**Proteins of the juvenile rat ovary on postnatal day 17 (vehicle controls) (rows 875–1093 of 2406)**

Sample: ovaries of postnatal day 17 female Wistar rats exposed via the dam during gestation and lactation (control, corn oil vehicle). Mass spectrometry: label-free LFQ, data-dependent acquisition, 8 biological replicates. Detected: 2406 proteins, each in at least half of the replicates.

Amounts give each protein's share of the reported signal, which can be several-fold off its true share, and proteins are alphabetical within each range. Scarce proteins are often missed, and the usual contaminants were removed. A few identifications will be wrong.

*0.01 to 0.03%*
- Acox1 [F1M609]
- Acp1 [P41498]
- Adprh [Q02589]
- Aimp2 [Q32PX2]
- Aldh16a1 [Q3T1L0]
- Alg2 [G3V6U3]
- Ambp [Q64240]
- Anxa3 [P14669]
- Anxa4 [P55260]
- Apool [Q5U1W6]
- Arf5 [P84083]
- Arpc3 [B2GV73]
- Arsl [Q32KK0]
- Atox1 [Q9WUC4]
- Atp6v1a [D4A133]
- B2m [P07151]
- Bag6 [Q6MG49]
- Bsg [P26453]
- Bzw1 [Q6P7P5]
- Capza2 [Q3T1K5]
- Ckap4 [D3ZH41]
- Cnp [P13233]
- Cnpy2 [A0JN30]
- Cops2 [P61203]
- Cops4 [Q68FS2]
- Cops7a [G3V8Z9]
- Cox6c2 [P11951]
- Cp [P13635]
- Cpt1a [P32198]
- Creg1 [B2GUX7]
- Csrp1 [P47875]
- Ctnnb1 [Q9WU82]
- Cyb5a [P00173]
- Cyrib [B2GUZ9]
- Dcps [Q8K4F7]
- Dctn2 [Q6AYH5]
- Ddx42 [D4A031]
- Dhfr [Q920D2]
- Dkc1 [P40615]
- Dnm2 [P39052]
- Dpy30 [Q8K3E7]
- Eif2s1 [P68101]
- Elob [P62870]
- Elp1 [Q8VHU4]
- Ezr [P31977]
- F2 [P18292]
- Fabp5 [P55053]
- Fam120a [D4AB03]
- Farsb [Q68FT7]
- Fbln5 [Q9WVH8]
- Fxr1 [Q5XI81]
- G3bp2 [Q6AY21]
- Gaa [Q6P7A9]
- Gart [G3V918]
- Glyr1 [Q5RKH0]
- Gusb [P06760]
- H1-0 [P43278]
- H2afy2 [B1WC28]
- Hmgcl [P97519]
- Hnrnph2 [Q6AY09]
- Hsdl2 [Q4V8F9]
- Iars1 [F1LS86]
- Idh3a [Q99NA5]
- Lgals3 [P08699]
- LOC685596 [B2RYS2]
- Lpp [Q5XI07]
- Lrrc47 [F1LT49]
- Lypla2 [Q9QYL8]
- Man2a1 [P28494]
- Map4 [Q5M7W5]
- Mars1 [D3Z941]
- Mat2a [P18298]
- Mat2b [Q5U2R0]
- Mdp1 [D4A4U3]
- Micos10 [B2RYW8]
- Mmut [D3ZKG1]
- Mri1 [Q5HZE4]
- Mtrex [D4AE49]
- Mylk [D3ZFU9]
- Ndrg1 [Q6JE36]
- Ndufs2 [Q641Y2]
- Nid2 [B5DFC9]
- Nmt1 [Q8K1Q0]
- Nmt2 [F1M110]
- Nop56 [Q4KLK7]
- Nsfl1c [O35987]
- Nt5c3b [Q6AYP7]
- Nt5dc2 [Q6Q0N3]
- Nucb1 [Q63083]
- Oat [P04182]
- Oxct1 [B2GV06]
- Pabpn1 [G3V7Z8]
- Parva [Q9HB97]
- Pc [P52873]
- Pcbp3 [Q6AY48]
- Pck2 [F1LQJ7]
- Pdia5 [Q5I0H9]
- Pepd [Q5I0D7]
- Pfkm [P47858]
- Pgm2 [F7FLB2]
- Pir [Q5M827]
- Pitrm1 [D3ZUF9]
- Plod3 [Q5U367]
- Ppp3ca/Ppp3cb [P63329]
- Ppt1 [P45479]
- Prrc1 [Q3T1I4]
- Psmd6 [Q6PCT9]
- Pter [Q63530]
- Ptpn11 [P41499]
- Qki [Q91XU1]
- Raly [E9PTI6]
- Raver1 [Q5XI28]
- Rbm14 [M0R9Q1]
- Rps21 [P05765]
- Ruvbl2 [G3V8T5]
- Scfd1 [Q62991]
- Serpina3k [P05545]
- Sf3a2 [Q6AXT8]
- Sf3b5 [D4A5T1]
- Sfxn3 [Q9JHY2]
- Skic8 [Q4V7A0]
- Snrpa [Q5U214]
- Snrpd2 [B5DES0]
- Snrpg [B5DEP7]
- Ssr1 [Q7TPJ0]
- St13 [P50503]
- Tars1 [Q5XHY5]
- Thoc5 [Q68FX7]
- Tmed9 [Q5I0E7]
- Tnpo1 [F1LQP9]
- Tomm70 [Q75Q39]
- Tpd52l2 [Q6PCT3]
- Tubb3 [Q4QRB4]
- Txndc17 [B0K010]
- Tyms [P45352]
- Ubap2l [E9PTR4]
- Ube2v1 [D3ZFY8]
- Ugp2 [Q4V8I9]
- Wars1 [Q6P7B0]
- Xrn2 [D4A914]
- Zp4 [Q8CH34]

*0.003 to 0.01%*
- Acaa1b/Acaa1a [P07871]
- Acad9 [B1WC61]
- Acadsb [P70584]
- Acadvl [P45953]
- Afm [P36953]
- Ak1 [P39069]
- Aldh1b1 [Q66HF8]
- Arap1 [F1LM60]
- Aspn [Q5XIH1]
- Atad3a [Q3KRE0]
- Bpnt1 [Q9Z1N4]
- C4 [P08649]
- Cacybp [Q6AYK6]
- Cdk1 [P39951]
- Celf2 [Q792H5]
- Cfi [Q9WUW3]
- Cops8 [Q6P4Z9]
- Ctsa [Q6AYS3]
- Cttn [Q66HL2]
- Ddx21 [Q3B8Q1]
- Dst [F1M1M4]
- Dync1li1 [Q9QXU8]
- Eif3j [A0JPM9]
- Eml2 [Q6P6T4]
- Erap1 [Q9JJ22]
- Fahd2a [B2RYW9]
- Fam98b [D4AE02]
- Fis1 [P84817]
- Galm [Q66HG4]
- Galt [P43424]
- Gatm [P50442]
- Gorasp2 [Q9R064]
- Gpx1 [P04041]
- Gstt1 [Q01579]
- Hdac1 [Q4QQW4]
- Hdgfl3 [Q923W4]
- Hspb1 [P42930]
- Ide [P35559]
- Kpna4 [Q56R17]
- Kpna6 [F1LT58]
- Lama4 [F1LTF8]
- Lamb1 [D3ZQN7]
- Man2b1 [Q6P762]
- Map2k2 [P36506]
- Mapre2 [Q3B8Q0]
- Mthfd1l [B2GUZ3]
- Ndufa8 [Q7TP78]
- Ndufb8 [B2RYS8]
- Nfic [O70188]
- Nlrp14 [F1M918]
- Nomo1 [D3ZSA9]
- Oas1a [Q05961]
- Pafah1b1 [P63004]
- Pak2 [Q64303]
- Pdcd6ip [Q9QZA2]
- Pdhb [P49432]
- Pea15 [Q5U318]
- Picalm [O55012]
- Ppa2 [D4A830]
- Psmd5 [G3V8G2]
- Pura [P86252]
- Rpl19 [P84100]
- Rpl35a [P04646]
- Rpl37a [P61515]
- Rps28 [P62859]
- Sccpdh [Q6AY30]
- Scp2 [P11915]
- Sec22b [Q4KM74]
- Sec23ip [G3V8Q8]
- Sec24d [G3V9S9]
- Serpinf2 [Q68FT8]
- Smu1 [Q99M63]
- Snrpa1 [D3ZZR5]
- Snrpf [D4AAT4]
- Suclg2 [F1LPV8]
- Tmed10 [Q63584]
- Ube2k [D3ZXS8]
- Ugdh [O70199]